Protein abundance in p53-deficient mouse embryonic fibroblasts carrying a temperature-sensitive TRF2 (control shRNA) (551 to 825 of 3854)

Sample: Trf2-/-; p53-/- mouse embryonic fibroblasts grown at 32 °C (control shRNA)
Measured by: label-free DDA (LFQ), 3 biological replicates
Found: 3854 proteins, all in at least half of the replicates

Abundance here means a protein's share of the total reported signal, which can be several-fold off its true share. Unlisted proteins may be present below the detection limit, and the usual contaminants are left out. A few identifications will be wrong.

{"gene_name": "Thop1", "amount (ppm)": 320, "detected_in": "3/3"}
{"gene_name": "Igf2bp3", "amount (ppm)": 310, "detected_in": "3/3"}
{"gene_name": "Copg1", "amount (ppm)": 310, "detected_in": "3/3"}
{"gene_name": "Eif4e", "amount (ppm)": 310, "detected_in": "3/3"}
{"gene_name": "Nolc1", "amount (ppm)": 310, "detected_in": "3/3"}
{"gene_name": "Eif3l", "amount (ppm)": 310, "detected_in": "3/3"}
{"gene_name": "Ruvbl1", "amount (ppm)": 310, "detected_in": "3/3"}
{"gene_name": "Nsfl1c", "amount (ppm)": 310, "detected_in": "3/3"}
{"gene_name": "Slc25a11", "amount (ppm)": 310, "detected_in": "3/3"}
{"gene_name": "Clic4", "amount (ppm)": 310, "detected_in": "3/3"}
{"gene_name": "U2af2", "amount (ppm)": 310, "detected_in": "3/3"}
{"gene_name": "Tes", "amount (ppm)": 310, "detected_in": "3/3"}
{"gene_name": "Asns", "amount (ppm)": 300, "detected_in": "3/3"}
{"gene_name": "Cavin1", "amount (ppm)": 300, "detected_in": "3/3"}
{"gene_name": "Plin3", "amount (ppm)": 300, "detected_in": "3/3"}
{"gene_name": "Psmd1", "amount (ppm)": 300, "detected_in": "3/3"}
{"gene_name": "Copb2", "amount (ppm)": 300, "detected_in": "3/3"}
{"gene_name": "Etf1", "amount (ppm)": 300, "detected_in": "3/3"}
{"gene_name": "Gnai2", "amount (ppm)": 300, "detected_in": "3/3"}
{"gene_name": "Galk1", "amount (ppm)": 300, "detected_in": "3/3"}
{"gene_name": "Tmed2", "amount (ppm)": 300, "detected_in": "3/3"}
{"gene_name": "Prkar1a", "amount (ppm)": 300, "detected_in": "3/3"}
{"gene_name": "Psmb2", "amount (ppm)": 300, "detected_in": "3/3"}
{"gene_name": "Septin11", "amount (ppm)": 300, "detected_in": "3/3"}
{"gene_name": "Arhgdib", "amount (ppm)": 300, "detected_in": "3/3"}
{"gene_name": "Copb1", "amount (ppm)": 300, "detected_in": "3/3"}
{"gene_name": "Lmnb1", "amount (ppm)": 300, "detected_in": "3/3"}
{"gene_name": "Hsd17b12", "amount (ppm)": 300, "detected_in": "3/3"}
{"gene_name": "Rab11b", "amount (ppm)": 300, "detected_in": "3/3"}
{"gene_name": "Vapa", "amount (ppm)": 300, "detected_in": "3/3"}
{"gene_name": "Hccs", "amount (ppm)": 290, "detected_in": "3/3"}
{"gene_name": "Hm13", "amount (ppm)": 290, "detected_in": "3/3"}
{"gene_name": "Adh5", "amount (ppm)": 290, "detected_in": "3/3"}
{"gene_name": "Bub3", "amount (ppm)": 290, "detected_in": "3/3"}
{"gene_name": "Kdm3a", "amount (ppm)": 290, "detected_in": "2/3"}
{"gene_name": "Adsl", "amount (ppm)": 290, "detected_in": "3/3"}
{"gene_name": "Gls", "amount (ppm)": 290, "detected_in": "3/3"}
{"gene_name": "Capza2", "amount (ppm)": 290, "detected_in": "3/3"}
{"gene_name": "G3bp2", "amount (ppm)": 290, "detected_in": "3/3"}
{"gene_name": "Immt", "amount (ppm)": 290, "detected_in": "3/3"}
{"gene_name": "Acaca", "amount (ppm)": 290, "detected_in": "3/3"}
{"gene_name": "Rbsn", "amount (ppm)": 290, "detected_in": "2/3"}
{"gene_name": "Hadh", "amount (ppm)": 290, "detected_in": "3/3"}
{"gene_name": "Stt3a", "amount (ppm)": 290, "detected_in": "3/3"}
{"gene_name": "Txndc5", "amount (ppm)": 290, "detected_in": "3/3"}
{"gene_name": "Gspt1", "amount (ppm)": 290, "detected_in": "3/3"}
{"gene_name": "Ddx3y", "amount (ppm)": 290, "detected_in": "3/3"}
{"gene_name": "Sars1", "amount (ppm)": 290, "detected_in": "3/3"}
{"gene_name": "Eif3i", "amount (ppm)": 290, "detected_in": "3/3"}
{"gene_name": "Lman1", "amount (ppm)": 290, "detected_in": "3/3"}
{"gene_name": "Arpc4", "amount (ppm)": 290, "detected_in": "3/3"}
{"gene_name": "Mfge8", "amount (ppm)": 290, "detected_in": "3/3"}
{"gene_name": "Ap1g1", "amount (ppm)": 290, "detected_in": "3/3"}
{"gene_name": "Srsf5", "amount (ppm)": 280, "detected_in": "3/3"}
{"gene_name": "Ftl1", "amount (ppm)": 280, "detected_in": "3/3"}
{"gene_name": "Gsr", "amount (ppm)": 280, "detected_in": "3/3"}
{"gene_name": "Atp6v1a", "amount (ppm)": 280, "detected_in": "3/3"}
{"gene_name": "Elob", "amount (ppm)": 280, "detected_in": "3/3"}
{"gene_name": "Bclaf1", "amount (ppm)": 280, "detected_in": "3/3"}
{"gene_name": "Dnaja1", "amount (ppm)": 280, "detected_in": "3/3"}
{"gene_name": "Mtco2", "amount (ppm)": 280, "detected_in": "3/3"}
{"gene_name": "Hcfc1", "amount (ppm)": 280, "detected_in": "3/3"}
{"gene_name": "Ube2v1", "amount (ppm)": 280, "detected_in": "3/3"}
{"gene_name": "Fdps", "amount (ppm)": 280, "detected_in": "3/3"}
{"gene_name": "Twf1", "amount (ppm)": 280, "detected_in": "3/3"}
{"gene_name": "Acot9/Acot10", "amount (ppm)": 280, "detected_in": "3/3"}
{"gene_name": "Hnrnpdl", "amount (ppm)": 280, "detected_in": "3/3"}
{"gene_name": "Snrnp70", "amount (ppm)": 280, "detected_in": "3/3"}
{"gene_name": "Myl1/Myl3", "amount (ppm)": 270, "detected_in": "3/3"}
{"gene_name": "Srrm1", "amount (ppm)": 270, "detected_in": "3/3"}
{"gene_name": "Copa", "amount (ppm)": 270, "detected_in": "3/3"}
{"gene_name": "Samhd1", "amount (ppm)": 270, "detected_in": "3/3"}
{"gene_name": "Sf3b3", "amount (ppm)": 270, "detected_in": "3/3"}
{"gene_name": "Vbp1", "amount (ppm)": 270, "detected_in": "3/3"}
{"gene_name": "Psma2", "amount (ppm)": 270, "detected_in": "3/3"}
{"gene_name": "Eif3h", "amount (ppm)": 270, "detected_in": "3/3"}
{"gene_name": "Crabp1", "amount (ppm)": 270, "detected_in": "3/3"}
{"gene_name": "Atic", "amount (ppm)": 270, "detected_in": "3/3"}
{"gene_name": "Itgb1", "amount (ppm)": 270, "detected_in": "3/3"}
{"gene_name": "Txnrd1", "amount (ppm)": 270, "detected_in": "3/3"}
{"gene_name": "Actr3", "amount (ppm)": 270, "detected_in": "3/3"}
{"gene_name": "Acadvl", "amount (ppm)": 270, "detected_in": "3/3"}
{"gene_name": "Cyb5a", "amount (ppm)": 270, "detected_in": "3/3"}
{"gene_name": "Dlgap5", "amount (ppm)": 270, "detected_in": "3/3"}
{"gene_name": "Arid2", "amount (ppm)": 270, "detected_in": "3/3"}
{"gene_name": "Akap12", "amount (ppm)": 270, "detected_in": "3/3"}
{"gene_name": "Arcn1", "amount (ppm)": 270, "detected_in": "3/3"}
{"gene_name": "Pdia4", "amount (ppm)": 270, "detected_in": "3/3"}
{"gene_name": "Tubb6", "amount (ppm)": 270, "detected_in": "3/3"}
{"gene_name": "Ube2i", "amount (ppm)": 270, "detected_in": "3/3"}
{"gene_name": "Anxa11", "amount (ppm)": 270, "detected_in": "3/3"}
{"gene_name": "Psmd5", "amount (ppm)": 260, "detected_in": "3/3"}
{"gene_name": "Rpl39", "amount (ppm)": 260, "detected_in": "3/3"}
{"gene_name": "Eif3k", "amount (ppm)": 260, "detected_in": "3/3"}
{"gene_name": "Ddx39a", "amount (ppm)": 260, "detected_in": "3/3"}
{"gene_name": "Crocc", "amount (ppm)": 260, "detected_in": "3/3"}
{"gene_name": "Psmd8", "amount (ppm)": 260, "detected_in": "3/3"}
{"gene_name": "Atp5pd", "amount (ppm)": 260, "detected_in": "3/3"}
{"gene_name": "Mtch2", "amount (ppm)": 260, "detected_in": "3/3"}
{"gene_name": "Slc25a24", "amount (ppm)": 260, "detected_in": "3/3"}
{"gene_name": "Marcksl1", "amount (ppm)": 260, "detected_in": "3/3"}
{"gene_name": "Sec61a1", "amount (ppm)": 260, "detected_in": "3/3"}
{"gene_name": "Snrpa", "amount (ppm)": 260, "detected_in": "3/3"}
{"gene_name": "Ptrh2", "amount (ppm)": 260, "detected_in": "3/3"}
{"gene_name": "Actr2", "amount (ppm)": 260, "detected_in": "3/3"}
{"gene_name": "Pdap1", "amount (ppm)": 260, "detected_in": "3/3"}
{"gene_name": "Psmb1", "amount (ppm)": 260, "detected_in": "3/3"}
{"gene_name": "Col1a1", "amount (ppm)": 260, "detected_in": "3/3"}
{"gene_name": "Lsm4", "amount (ppm)": 260, "detected_in": "3/3"}
{"gene_name": "Spag7", "amount (ppm)": 260, "detected_in": "3/3"}
{"gene_name": "Eif2a", "amount (ppm)": 260, "detected_in": "3/3"}
{"gene_name": "Psmc1", "amount (ppm)": 260, "detected_in": "3/3"}
{"gene_name": "Snrpb2", "amount (ppm)": 260, "detected_in": "3/3"}
{"gene_name": "Tspan8", "amount (ppm)": 260, "detected_in": "3/3"}
{"gene_name": "Zc3h15", "amount (ppm)": 260, "detected_in": "3/3"}
{"gene_name": "Hadha", "amount (ppm)": 260, "detected_in": "3/3"}
{"gene_name": "Aimp2", "amount (ppm)": 260, "detected_in": "3/3"}
{"gene_name": "Snrpg", "amount (ppm)": 250, "detected_in": "2/3"}
{"gene_name": "Dpysl3", "amount (ppm)": 250, "detected_in": "3/3"}
{"gene_name": "Snx3", "amount (ppm)": 250, "detected_in": "3/3"}
{"gene_name": "Slc12a7", "amount (ppm)": 250, "detected_in": "3/3"}
{"gene_name": "Psmd6", "amount (ppm)": 250, "detected_in": "3/3"}
{"gene_name": "Atp1a1", "amount (ppm)": 250, "detected_in": "3/3"}
{"gene_name": "Arpc5", "amount (ppm)": 250, "detected_in": "3/3"}
{"gene_name": "Etfa", "amount (ppm)": 250, "detected_in": "3/3"}
{"gene_name": "Cops3", "amount (ppm)": 250, "detected_in": "3/3"}
{"gene_name": "Cndp2", "amount (ppm)": 250, "detected_in": "3/3"}
{"gene_name": "Lyar", "amount (ppm)": 250, "detected_in": "3/3"}
{"gene_name": "Psma4", "amount (ppm)": 250, "detected_in": "3/3"}
{"gene_name": "Casp3", "amount (ppm)": 250, "detected_in": "3/3"}
{"gene_name": "Kpna3", "amount (ppm)": 250, "detected_in": "3/3"}
{"gene_name": "Ube2d2/Ube2d3/Ube2d2b", "amount (ppm)": 250, "detected_in": "3/3"}
{"gene_name": "Dbi", "amount (ppm)": 250, "detected_in": "3/3"}
{"gene_name": "Eloc", "amount (ppm)": 250, "detected_in": "3/3"}
{"gene_name": "Lap3", "amount (ppm)": 250, "detected_in": "3/3"}
{"gene_name": "Usp14", "amount (ppm)": 250, "detected_in": "3/3"}
{"gene_name": "Trnt1", "amount (ppm)": 250, "detected_in": "3/3"}
{"gene_name": "Edf1", "amount (ppm)": 250, "detected_in": "3/3"}
{"gene_name": "Slc12a2", "amount (ppm)": 250, "detected_in": "3/3"}
{"gene_name": "Ube2z", "amount (ppm)": 250, "detected_in": "3/3"}
{"gene_name": "Parp1", "amount (ppm)": 250, "detected_in": "3/3"}
{"gene_name": "Eftud2", "amount (ppm)": 250, "detected_in": "3/3"}
{"gene_name": "Ipo9", "amount (ppm)": 250, "detected_in": "3/3"}
{"gene_name": "Cops4", "amount (ppm)": 250, "detected_in": "3/3"}
{"gene_name": "Naa10", "amount (ppm)": 250, "detected_in": "3/3"}
{"gene_name": "Nutf2", "amount (ppm)": 240, "detected_in": "3/3"}
{"gene_name": "Sf3b1", "amount (ppm)": 240, "detected_in": "3/3"}
{"gene_name": "Anxa7", "amount (ppm)": 240, "detected_in": "3/3"}
{"gene_name": "Uba2", "amount (ppm)": 240, "detected_in": "3/3"}
{"gene_name": "Ddx6", "amount (ppm)": 240, "detected_in": "3/3"}
{"gene_name": "Ganab", "amount (ppm)": 240, "detected_in": "3/3"}
{"gene_name": "Fxr1", "amount (ppm)": 240, "detected_in": "3/3"}
{"gene_name": "Dctn2", "amount (ppm)": 240, "detected_in": "3/3"}
{"gene_name": "Zyx", "amount (ppm)": 240, "detected_in": "3/3"}
{"gene_name": "Kpna4", "amount (ppm)": 240, "detected_in": "3/3"}
{"gene_name": "Sgpl1", "amount (ppm)": 240, "detected_in": "3/3"}
{"gene_name": "Magoh/Magohb", "amount (ppm)": 240, "detected_in": "3/3"}
{"gene_name": "Pdlim1", "amount (ppm)": 240, "detected_in": "3/3"}
{"gene_name": "Arpc3", "amount (ppm)": 240, "detected_in": "3/3"}
{"gene_name": "Fubp1", "amount (ppm)": 240, "detected_in": "3/3"}
{"gene_name": "Tnpo1", "amount (ppm)": 240, "detected_in": "3/3"}
{"gene_name": "Ints7", "amount (ppm)": 240, "detected_in": "3/3"}
{"gene_name": "Srm", "amount (ppm)": 240, "detected_in": "3/3"}
{"gene_name": "Capns1", "amount (ppm)": 240, "detected_in": "3/3"}
{"gene_name": "Ugp2", "amount (ppm)": 240, "detected_in": "3/3"}
{"gene_name": "Drg1", "amount (ppm)": 240, "detected_in": "3/3"}
{"gene_name": "Fn1", "amount (ppm)": 240, "detected_in": "3/3"}
{"gene_name": "Plin4", "amount (ppm)": 240, "detected_in": "3/3"}
{"gene_name": "Tfrc", "amount (ppm)": 240, "detected_in": "3/3"}
{"gene_name": "Grpel1", "amount (ppm)": 230, "detected_in": "3/3"}
{"gene_name": "Dhx36", "amount (ppm)": 230, "detected_in": "3/3"}
{"gene_name": "Actr1a", "amount (ppm)": 230, "detected_in": "3/3"}
{"gene_name": "Ppp1cb", "amount (ppm)": 230, "detected_in": "3/3"}
{"gene_name": "Prps1", "amount (ppm)": 230, "detected_in": "3/3"}
{"gene_name": "Prps2", "amount (ppm)": 230, "detected_in": "3/3"}
{"gene_name": "Mcm7", "amount (ppm)": 230, "detected_in": "3/3"}
{"gene_name": "Atp2a2", "amount (ppm)": 230, "detected_in": "3/3"}
{"gene_name": "Igf2bp1", "amount (ppm)": 230, "detected_in": "3/3"}
{"gene_name": "Naa15", "amount (ppm)": 230, "detected_in": "3/3"}
{"gene_name": "Psip1", "amount (ppm)": 230, "detected_in": "3/3"}
{"gene_name": "Ak1", "amount (ppm)": 230, "detected_in": "3/3"}
{"gene_name": "Xpo1", "amount (ppm)": 230, "detected_in": "3/3"}
{"gene_name": "Sec31a", "amount (ppm)": 230, "detected_in": "3/3"}
{"gene_name": "Glrx3", "amount (ppm)": 230, "detected_in": "3/3"}
{"gene_name": "Sf1", "amount (ppm)": 230, "detected_in": "3/3"}
{"gene_name": "Strap", "amount (ppm)": 230, "detected_in": "3/3"}
{"gene_name": "Ndufa4", "amount (ppm)": 230, "detected_in": "3/3"}
{"gene_name": "Psmd14", "amount (ppm)": 230, "detected_in": "3/3"}
{"gene_name": "Csrp1", "amount (ppm)": 230, "detected_in": "3/3"}
{"gene_name": "Pfdn1", "amount (ppm)": 230, "detected_in": "3/3"}
{"gene_name": "Tbca", "amount (ppm)": 220, "detected_in": "3/3"}
{"gene_name": "Nup93", "amount (ppm)": 220, "detected_in": "3/3"}
{"gene_name": "Api5", "amount (ppm)": 220, "detected_in": "3/3"}
{"gene_name": "Ide", "amount (ppm)": 220, "detected_in": "3/3"}
{"gene_name": "Rtcb", "amount (ppm)": 220, "detected_in": "3/3"}
{"gene_name": "Etfb", "amount (ppm)": 220, "detected_in": "3/3"}
{"gene_name": "Reep5", "amount (ppm)": 220, "detected_in": "2/3"}
{"gene_name": "Wdr43", "amount (ppm)": 220, "detected_in": "3/3"}
{"gene_name": "Sh3bgrl3", "amount (ppm)": 220, "detected_in": "2/3"}
{"gene_name": "Psmd4", "amount (ppm)": 220, "detected_in": "3/3"}
{"gene_name": "Sec62", "amount (ppm)": 220, "detected_in": "3/3"}
{"gene_name": "Park7", "amount (ppm)": 220, "detected_in": "3/3"}
{"gene_name": "Tomm34", "amount (ppm)": 220, "detected_in": "3/3"}
{"gene_name": "Top2a", "amount (ppm)": 220, "detected_in": "3/3"}
{"gene_name": "Mcm5", "amount (ppm)": 220, "detected_in": "3/3"}
{"gene_name": "Gart", "amount (ppm)": 220, "detected_in": "3/3"}
{"gene_name": "Cacybp", "amount (ppm)": 220, "detected_in": "3/3"}
{"gene_name": "Uqcrc2", "amount (ppm)": 220, "detected_in": "3/3"}
{"gene_name": "Igf2r", "amount (ppm)": 220, "detected_in": "3/3"}
{"gene_name": "Dkc1", "amount (ppm)": 220, "detected_in": "3/3"}
{"gene_name": "Psap", "amount (ppm)": 220, "detected_in": "3/3"}
{"gene_name": "Lsm8", "amount (ppm)": 220, "detected_in": "3/3"}
{"gene_name": "Ube2m", "amount (ppm)": 220, "detected_in": "3/3"}
{"gene_name": "Eif3j1/Eif3j2", "amount (ppm)": 220, "detected_in": "3/3"}
{"gene_name": "Rbbp4", "amount (ppm)": 220, "detected_in": "3/3"}
{"gene_name": "Smc2", "amount (ppm)": 220, "detected_in": "3/3"}
{"gene_name": "Mcl1", "amount (ppm)": 220, "detected_in": "3/3"}
{"gene_name": "Suclg1", "amount (ppm)": 220, "detected_in": "3/3"}
{"gene_name": "Ssr1", "amount (ppm)": 220, "detected_in": "3/3"}
{"gene_name": "Ezh2", "amount (ppm)": 220, "detected_in": "3/3"}
{"gene_name": "Eea1", "amount (ppm)": 220, "detected_in": "3/3"}
{"gene_name": "Ilf3", "amount (ppm)": 220, "detected_in": "3/3"}
{"gene_name": "Cfdp1", "amount (ppm)": 220, "detected_in": "3/3"}
{"gene_name": "Sae1", "amount (ppm)": 220, "detected_in": "3/3"}
{"gene_name": "Me1", "amount (ppm)": 210, "detected_in": "3/3"}
{"gene_name": "Dpp3", "amount (ppm)": 210, "detected_in": "3/3"}
{"gene_name": "Mthfd1l", "amount (ppm)": 210, "detected_in": "3/3"}
{"gene_name": "Impa1", "amount (ppm)": 210, "detected_in": "3/3"}
{"gene_name": "Aldh18a1", "amount (ppm)": 210, "detected_in": "3/3"}
{"gene_name": "Mcm2", "amount (ppm)": 210, "detected_in": "3/3"}
{"gene_name": "Ddx19a", "amount (ppm)": 210, "detected_in": "3/3"}
{"gene_name": "Scd2/Scd3", "amount (ppm)": 210, "detected_in": "3/3"}
{"gene_name": "Tars1", "amount (ppm)": 210, "detected_in": "3/3"}
{"gene_name": "Huwe1", "amount (ppm)": 210, "detected_in": "3/3"}
{"gene_name": "Arpc2", "amount (ppm)": 210, "detected_in": "3/3"}
{"gene_name": "Mapk1", "amount (ppm)": 210, "detected_in": "3/3"}
{"gene_name": "Lrpprc", "amount (ppm)": 210, "detected_in": "3/3"}
{"gene_name": "Ddost", "amount (ppm)": 210, "detected_in": "3/3"}
{"gene_name": "Sec23b", "amount (ppm)": 210, "detected_in": "3/3"}
{"gene_name": "Umps", "amount (ppm)": 210, "detected_in": "3/3"}
{"gene_name": "Acp1", "amount (ppm)": 210, "detected_in": "3/3"}
{"gene_name": "Septin9", "amount (ppm)": 210, "detected_in": "3/3"}
{"gene_name": "Snrpb/Snrpn", "amount (ppm)": 210, "detected_in": "3/3"}
{"gene_name": "Stard9", "amount (ppm)": 210, "detected_in": "3/3"}
{"gene_name": "Scpep1", "amount (ppm)": 210, "detected_in": "3/3"}
{"gene_name": "Ppib", "amount (ppm)": 210, "detected_in": "3/3"}
{"gene_name": "Ehd1", "amount (ppm)": 210, "detected_in": "3/3"}
{"gene_name": "Aldh1a7", "amount (ppm)": 210, "detected_in": "3/3"}
{"gene_name": "Sec22b", "amount (ppm)": 210, "detected_in": "3/3"}
{"gene_name": "Ak2", "amount (ppm)": 210, "detected_in": "3/3"}
{"gene_name": "Hspa2", "amount (ppm)": 210, "detected_in": "3/3"}
{"gene_name": "Ptpa", "amount (ppm)": 210, "detected_in": "3/3"}
{"gene_name": "Slc16a1", "amount (ppm)": 200, "detected_in": "3/3"}
{"gene_name": "Ppid", "amount (ppm)": 200, "detected_in": "3/3"}
{"gene_name": "Gcc2", "amount (ppm)": 200, "detected_in": "3/3"}
{"gene_name": "Tufm", "amount (ppm)": 200, "detected_in": "3/3"}
{"gene_name": "Blvra", "amount (ppm)": 200, "detected_in": "3/3"}
{"gene_name": "Eif3m", "amount (ppm)": 200, "detected_in": "2/3"}
{"gene_name": "Cpsf6", "amount (ppm)": 200, "detected_in": "3/3"}
{"gene_name": "Mtdh", "amount (ppm)": 200, "detected_in": "3/3"}
{"gene_name": "Oxct1", "amount (ppm)": 200, "detected_in": "3/3"}
{"gene_name": "Lasp1", "amount (ppm)": 200, "detected_in": "3/3"}
{"gene_name": "Mis18bp1", "amount (ppm)": 200, "detected_in": "3/3"}
{"gene_name": "Dhfr", "amount (ppm)": 200, "detected_in": "3/3"}
{"gene_name": "Atp6v1e1", "amount (ppm)": 200, "detected_in": "3/3"}
{"gene_name": "Mcm4", "amount (ppm)": 200, "detected_in": "3/3"}
{"gene_name": "Ap2b1", "amount (ppm)": 200, "detected_in": "3/3"}
{"gene_name": "Dld", "amount (ppm)": 200, "detected_in": "3/3"}
{"gene_name": "Dbn1", "amount (ppm)": 200, "detected_in": "3/3"}
{"gene_name": "Pfdn2", "amount (ppm)": 200, "detected_in": "3/3"}
{"gene_name": "Picalm", "amount (ppm)": 200, "detected_in": "3/3"}
{"gene_name": "Pdhb", "amount (ppm)": 200, "detected_in": "3/3"}
{"gene_name": "Tcof1", "amount (ppm)": 200, "detected_in": "3/3"}
{"gene_name": "Fh", "amount (ppm)": 200, "detected_in": "3/3"}
{"gene_name": "Psmb3", "amount (ppm)": 200, "detected_in": "3/3"}